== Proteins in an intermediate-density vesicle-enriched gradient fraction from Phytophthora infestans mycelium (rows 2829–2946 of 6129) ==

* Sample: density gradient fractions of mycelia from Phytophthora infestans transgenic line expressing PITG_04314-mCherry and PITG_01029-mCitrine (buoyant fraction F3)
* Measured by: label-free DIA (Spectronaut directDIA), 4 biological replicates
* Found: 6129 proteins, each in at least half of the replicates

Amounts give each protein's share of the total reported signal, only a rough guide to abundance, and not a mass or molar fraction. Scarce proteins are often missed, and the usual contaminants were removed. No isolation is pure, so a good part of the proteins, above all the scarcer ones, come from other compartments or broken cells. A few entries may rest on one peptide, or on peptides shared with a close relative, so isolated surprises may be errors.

{"rank": 2829, "symbol": "PITG_09297", "description": "conserved hypothetical protein", "share (ppm)": 14, "detected in": "4/4"}
{"rank": 2830, "symbol": "PITG_22804", "description": "secreted RxLR effector peptide protein, putative", "share (ppm)": 14, "detected in": "4/4"}
{"rank": 2831, "symbol": "PITG_06454", "description": "adenosylmethionine-8-amino-7-oxononanoate aminotransferase, putative", "share (ppm)": 14, "detected in": "4/4"}
{"rank": 2832, "symbol": "PITG_14924", "description": "conserved hypothetical protein", "share (ppm)": 14, "detected in": "4/4"}
{"rank": 2833, "symbol": "PITG_16940", "description": "tRNA guanosine-2'-O-methyltransferase, putative", "share (ppm)": 14, "detected in": "4/4"}
{"rank": 2834, "symbol": "PITG_01314", "description": "ubiquitin-specific protease, putative", "share (ppm)": 14, "detected in": "4/4"}
{"rank": 2835, "symbol": "PITG_13245", "description": "glycerophosphodiesterase, putative", "share (ppm)": 14, "detected in": "4/4"}
{"rank": 2836, "symbol": "PITG_08781", "description": "conserved hypothetical protein", "share (ppm)": 14, "detected in": "4/4"}
{"rank": 2837, "symbol": "PITG_13111", "description": "conserved hypothetical protein", "share (ppm)": 14, "detected in": "4/4"}
{"rank": 2838, "symbol": "PITG_01354", "description": "conserved hypothetical protein", "share (ppm)": 14, "detected in": "4/4"}
{"rank": 2839, "symbol": "PITG_08680", "description": "conserved hypothetical protein", "share (ppm)": 14, "detected in": "4/4"}
{"rank": 2840, "symbol": "PITG_17589", "description": "histidine acid phosphatase, putative", "share (ppm)": 14, "detected in": "4/4"}
{"rank": 2841, "symbol": "PITG_03411", "description": "lysosomal beta glucosidase, putative", "share (ppm)": 14, "detected in": "4/4"}
{"rank": 2842, "symbol": "PITG_16116", "description": "conserved hypothetical protein", "share (ppm)": 14, "detected in": "4/4"}
{"rank": 2843, "symbol": "PITG_14399", "description": "pre-mRNA-processing factor, putative", "share (ppm)": 14, "detected in": "4/4"}
{"rank": 2844, "symbol": "PITG_07055", "description": "ribosomal protein S6 kinase, putative", "share (ppm)": 14, "detected in": "4/4"}
{"rank": 2845, "symbol": "PITG_16453", "description": "conserved hypothetical protein", "share (ppm)": 14, "detected in": "4/4"}
{"rank": 2846, "symbol": "PITG_08566", "description": "conserved hypothetical protein", "share (ppm)": 14, "detected in": "4/4"}
{"rank": 2847, "symbol": "PITG_02581", "description": "HECT E3 ubiquitin ligase, putative", "share (ppm)": 14, "detected in": "4/4"}
{"rank": 2848, "symbol": "PITG_15961", "description": "conserved hypothetical protein", "share (ppm)": 14, "detected in": "3/4"}
{"rank": 2849, "symbol": "PITG_10414", "description": "conserved hypothetical protein", "share (ppm)": 14, "detected in": "4/4"}
{"rank": 2850, "symbol": "PITG_03336", "description": "GTP-binding protein TypA/BipA, putative", "share (ppm)": 14, "detected in": "4/4"}
{"rank": 2851, "symbol": "PITG_10314", "description": "conserved hypothetical protein", "share (ppm)": 14, "detected in": "4/4"}
{"rank": 2852, "symbol": "PITG_11193", "description": "conserved hypothetical protein", "share (ppm)": 14, "detected in": "4/4"}
{"rank": 2853, "symbol": "PITG_12152", "description": "ribonuclease HII", "share (ppm)": 14, "detected in": "4/4"}
{"rank": 2854, "symbol": "PITG_03675", "description": "DEAD/DEAH box RNA helicase, putative", "share (ppm)": 14, "detected in": "4/4"}
{"rank": 2855, "symbol": "PITG_06976", "description": "conserved hypothetical protein", "share (ppm)": 14, "detected in": "4/4"}
{"rank": 2856, "symbol": "PITG_14025", "description": "conserved hypothetical protein", "share (ppm)": 14, "detected in": "4/4"}
{"rank": 2857, "symbol": "PITG_20206", "description": "ADP-ribosylation factor family", "share (ppm)": 14, "detected in": "4/4"}
{"rank": 2858, "symbol": "PITG_14593", "description": "conserved hypothetical protein", "share (ppm)": 14, "detected in": "4/4"}
{"rank": 2859, "symbol": "PITG_03818", "description": "U3 small nucleolar RNA-associated protein, putative", "share (ppm)": 14, "detected in": "4/4"}
{"rank": 2860, "symbol": "PITG_03582", "description": "serine protease family S01B, putative", "share (ppm)": 14, "detected in": "4/4"}
{"rank": 2861, "symbol": "PITG_11405", "description": "conserved hypothetical protein", "share (ppm)": 14, "detected in": "4/4"}
{"rank": 2862, "symbol": "PITG_17282", "description": "conserved hypothetical protein", "share (ppm)": 14, "detected in": "4/4"}
{"rank": 2863, "symbol": "PITG_01235", "description": "conserved hypothetical protein", "share (ppm)": 14, "detected in": "4/4"}
{"rank": 2864, "symbol": "PITG_11365", "description": "conserved hypothetical protein", "share (ppm)": 14, "detected in": "4/4"}
{"rank": 2865, "symbol": "PITG_02162", "description": "ATP-dependent Clp protease ATP-binding subunit clpX", "share (ppm)": 14, "detected in": "4/4"}
{"rank": 2866, "symbol": "PITG_02521", "description": "conserved hypothetical protein", "share (ppm)": 14, "detected in": "4/4"}
{"rank": 2867, "symbol": "PITG_10166", "description": "N(2),N(2)-dimethylguanosine tRNA methyltransferase, putative", "share (ppm)": 13, "detected in": "4/4"}
{"rank": 2868, "symbol": "PITG_12696", "description": "conserved hypothetical protein", "share (ppm)": 13, "detected in": "4/4"}
{"rank": 2869, "symbol": "PITG_06437", "description": "enoyl-CoA hydratase/isomerase family, putative", "share (ppm)": 13, "detected in": "4/4"}
{"rank": 2870, "symbol": "PITG_05850", "description": "pterin-4-alpha-carbinolamine dehydratase", "share (ppm)": 13, "detected in": "4/4"}
{"rank": 2871, "symbol": "PITG_02561", "description": "ubiquitin-specific protease, putative", "share (ppm)": 13, "detected in": "4/4"}
{"rank": 2872, "symbol": "PITG_16938", "description": "conserved hypothetical protein", "share (ppm)": 13, "detected in": "3/4"}
{"rank": 2873, "symbol": "PITG_12498", "description": "conserved hypothetical protein", "share (ppm)": 13, "detected in": "4/4"}
{"rank": 2874, "symbol": "PITG_03970", "description": "conserved hypothetical protein", "share (ppm)": 13, "detected in": "4/4"}
{"rank": 2875, "symbol": "PITG_14379", "description": "conserved hypothetical protein", "share (ppm)": 13, "detected in": "4/4"}
{"rank": 2876, "symbol": "PITG_01225", "description": "conserved hypothetical protein", "share (ppm)": 13, "detected in": "4/4"}
{"rank": 2877, "symbol": "PITG_01823", "description": "conserved hypothetical protein", "share (ppm)": 13, "detected in": "4/4"}
{"rank": 2878, "symbol": "PITG_10777", "description": "imidazoleglycerol-phosphate dehydratase", "share (ppm)": 13, "detected in": "4/4"}
{"rank": 2879, "symbol": "PITG_08072", "description": "conserved hypothetical protein", "share (ppm)": 13, "detected in": "4/4"}
{"rank": 2880, "symbol": "PITG_21185", "description": "RPS6 protein kinase", "share (ppm)": 13, "detected in": "4/4"}
{"rank": 2881, "symbol": "PITG_15529", "description": "exosome complex exonuclease RRP45-like protein", "share (ppm)": 13, "detected in": "4/4"}
{"rank": 2882, "symbol": "PITG_07888", "description": "conserved hypothetical protein", "share (ppm)": 13, "detected in": "4/4"}
{"rank": 2883, "symbol": "PITG_10783", "description": "CorA Metal Ion Transporter (MIT) Family", "share (ppm)": 13, "detected in": "4/4"}
{"rank": 2884, "symbol": "PITG_15958", "description": "serine protease family S33, putative", "share (ppm)": 13, "detected in": "4/4"}
{"rank": 2885, "symbol": "PITG_15505", "description": "DNA polymerase epsilon catalytic subunit, putative", "share (ppm)": 13, "detected in": "4/4"}
{"rank": 2886, "symbol": "PITG_03815", "description": "FAD-dependent oxidoreductase domain-containing protein, putative", "share (ppm)": 13, "detected in": "4/4"}
{"rank": 2887, "symbol": "PITG_10973", "description": "conserved hypothetical protein", "share (ppm)": 13, "detected in": "4/4"}
{"rank": 2888, "symbol": "PITG_01397", "description": "glycoside hydrolase, putative", "share (ppm)": 13, "detected in": "4/4"}
{"rank": 2889, "symbol": "PITG_01144", "description": "conserved hypothetical protein", "share (ppm)": 13, "detected in": "4/4"}
{"rank": 2890, "symbol": "PITG_13268", "description": "p21-activated protein kinase-interacting protein, putative", "share (ppm)": 13, "detected in": "4/4"}
{"rank": 2891, "symbol": "PITG_12915", "description": "sorting nexin, putative", "share (ppm)": 13, "detected in": "4/4"}
{"rank": 2892, "symbol": "PITG_20350", "description": "D-amino acid dehydrogenase small subunit, putative", "share (ppm)": 13, "detected in": "4/4"}
{"rank": 2893, "symbol": "PITG_04382", "description": "50S ribosomal protein L27", "share (ppm)": 13, "detected in": "4/4"}
{"rank": 2894, "symbol": "PITG_07626", "description": "conserved hypothetical protein", "share (ppm)": 13, "detected in": "4/4"}
{"rank": 2895, "symbol": "PITG_02493", "description": "eukaryotic translation initiation factor 1b, putative", "share (ppm)": 13, "detected in": "4/4"}
{"rank": 2896, "symbol": "PITG_10857", "description": "ubiquitin fusion degradation protein, putative", "share (ppm)": 13, "detected in": "4/4"}
{"rank": 2897, "symbol": "PITG_08536", "description": "conserved hypothetical protein", "share (ppm)": 13, "detected in": "4/4"}
{"rank": 2898, "symbol": "PITG_05685", "description": "transcription elongation factor SPT5, putative", "share (ppm)": 13, "detected in": "4/4"}
{"rank": 2899, "symbol": "PITG_11692", "description": "conserved hypothetical protein", "share (ppm)": 13, "detected in": "4/4"}
{"rank": 2900, "symbol": "PITG_01233", "description": "transmembrane protein, putative", "share (ppm)": 13, "detected in": "4/4"}
{"rank": 2901, "symbol": "PITG_21619", "description": "homoserine O-acetyltransferase, putative", "share (ppm)": 13, "detected in": "4/4"}
{"rank": 2902, "symbol": "PITG_06667", "description": "U3 small nucleolar RNA-associated protein, putative", "share (ppm)": 13, "detected in": "4/4"}
{"rank": 2903, "symbol": "PITG_04910", "description": "serine/threonine protein kinase", "share (ppm)": 13, "detected in": "4/4"}
{"rank": 2904, "symbol": "PITG_00265", "description": "Mitochondrial Carrier (MC) Family", "share (ppm)": 13, "detected in": "4/4"}
{"rank": 2905, "symbol": "PITG_03927", "description": "conserved hypothetical protein", "share (ppm)": 13, "detected in": "4/4"}
{"rank": 2906, "symbol": "PITG_13651", "description": "conserved hypothetical protein", "share (ppm)": 13, "detected in": "4/4"}
{"rank": 2907, "symbol": "PITG_09220", "description": "conserved hypothetical protein", "share (ppm)": 13, "detected in": "4/4"}
{"rank": 2908, "symbol": "PITG_09753", "description": "conserved hypothetical protein", "share (ppm)": 13, "detected in": "4/4"}
{"rank": 2909, "symbol": "PITG_07153", "description": "serine protease family S10, putative", "share (ppm)": 13, "detected in": "4/4"}
{"rank": 2910, "symbol": "PITG_02285", "description": "conserved hypothetical protein", "share (ppm)": 13, "detected in": "4/4"}
{"rank": 2911, "symbol": "PITG_17091", "description": "histone chaperone ASF1-like protein", "share (ppm)": 13, "detected in": "4/4"}
{"rank": 2912, "symbol": "PITG_09484", "description": "deoxyhypusine hydroxylase, putative", "share (ppm)": 13, "detected in": "4/4"}
{"rank": 2913, "symbol": "PITG_00209", "description": "Major Facilitator Superfamily (MFS)", "share (ppm)": 13, "detected in": "4/4"}
{"rank": 2914, "symbol": "PITG_16963", "description": "transglutaminase elicitor M81C", "share (ppm)": 13, "detected in": "4/4"}
{"rank": 2915, "symbol": "PITG_01325", "description": "myosin-like protein", "share (ppm)": 13, "detected in": "4/4"}
{"rank": 2916, "symbol": "PITG_12958", "description": "conserved hypothetical protein", "share (ppm)": 13, "detected in": "4/4"}
{"rank": 2917, "symbol": "PITG_18372", "description": "myotubularin-like protein", "share (ppm)": 13, "detected in": "4/4"}
{"rank": 2918, "symbol": "PITG_08278", "description": "avr2 family secreted RxLR effector peptide protein, putative", "share (ppm)": 13, "detected in": "4/4"}
{"rank": 2919, "symbol": "PITG_05961", "description": "conserved hypothetical protein", "share (ppm)": 13, "detected in": "4/4"}
{"rank": 2920, "symbol": "PITG_10729", "description": "conserved hypothetical protein", "share (ppm)": 13, "detected in": "4/4"}
{"rank": 2921, "symbol": "PITG_19199", "description": "arginine N-methyltransferase, putative", "share (ppm)": 13, "detected in": "4/4"}
{"rank": 2922, "symbol": "PITG_00473", "description": "tetratricopeptide repeat protein, putative", "share (ppm)": 13, "detected in": "4/4"}
{"rank": 2923, "symbol": "PITG_14592", "description": "hypothetical protein", "share (ppm)": 13, "detected in": "4/4"}
{"rank": 2924, "symbol": "PITG_05635", "description": "conserved hypothetical protein", "share (ppm)": 13, "detected in": "4/4"}
{"rank": 2925, "symbol": "PITG_15653", "description": "small nuclear ribonucleoprotein G", "share (ppm)": 13, "detected in": "3/4"}
{"rank": 2926, "symbol": "PITG_01768", "description": "DAHP synthase", "share (ppm)": 13, "detected in": "4/4"}
{"rank": 2927, "symbol": "PITG_07297", "description": "conserved hypothetical protein", "share (ppm)": 13, "detected in": "4/4"}
{"rank": 2928, "symbol": "PITG_18007", "description": "CDP-alcohol phosphatidyltransferase, putative", "share (ppm)": 13, "detected in": "4/4"}
{"rank": 2929, "symbol": "PITG_01817", "description": "conserved hypothetical protein", "share (ppm)": 13, "detected in": "4/4"}
{"rank": 2930, "symbol": "PITG_04538", "description": "splicing factor 3 subunit, putative", "share (ppm)": 13, "detected in": "4/4"}
{"rank": 2931, "symbol": "PITG_10520", "description": "kinesin-like protein", "share (ppm)": 13, "detected in": "4/4"}
{"rank": 2932, "symbol": "PITG_04934", "description": "enoyl-CoA hydratase/isomerase family, putative", "share (ppm)": 13, "detected in": "4/4"}
{"rank": 2933, "symbol": "PITG_14371", "description": "secreted RxLR effector peptide protein, avr3a", "share (ppm)": 13, "detected in": "4/4"}
{"rank": 2934, "symbol": "PITG_17804", "description": "Amino Acid/Auxin Permease (AAAP) Family", "share (ppm)": 13, "detected in": "4/4"}
{"rank": 2935, "symbol": "PITG_01285", "description": "transmembrane protein, putative", "share (ppm)": 13, "detected in": "3/4"}
{"rank": 2936, "symbol": "PITG_07111", "description": "conserved hypothetical protein", "share (ppm)": 13, "detected in": "4/4"}
{"rank": 2937, "symbol": "PITG_06749", "description": "bifunctional dihydrofolate reductase-thymidylate synthase 2", "share (ppm)": 13, "detected in": "4/4"}
{"rank": 2938, "symbol": "PITG_01180", "description": "cell division protein ftsZ", "share (ppm)": 13, "detected in": "4/4"}
{"rank": 2939, "symbol": "PITG_03337", "description": "conserved hypothetical protein", "share (ppm)": 13, "detected in": "4/4"}
{"rank": 2940, "symbol": "PITG_01515", "description": "ras-related GTP-binding protein, putative", "share (ppm)": 13, "detected in": "4/4"}
{"rank": 2941, "symbol": "PITG_02145", "description": "conserved hypothetical protein", "share (ppm)": 13, "detected in": "4/4"}
{"rank": 2942, "symbol": "PITG_17726", "description": "conserved hypothetical protein", "share (ppm)": 13, "detected in": "4/4"}
{"rank": 2943, "symbol": "PITG_02289", "description": "acetyl-coenzyme A transporter, putative", "share (ppm)": 13, "detected in": "4/4"}
{"rank": 2944, "symbol": "PITG_00687", "description": "serine protease family S09X, putative", "share (ppm)": 13, "detected in": "4/4"}
{"rank": 2945, "symbol": "PITG_08991", "description": "insulin-degrading-like enzyme, metalloprotease family M16A, putative", "share (ppm)": 13, "detected in": "4/4"}
{"rank": 2946, "symbol": "PITG_06570", "description": "long-chain-fatty-acid-CoA ligase, putative", "share (ppm)": 12, "detected in": "4/4"}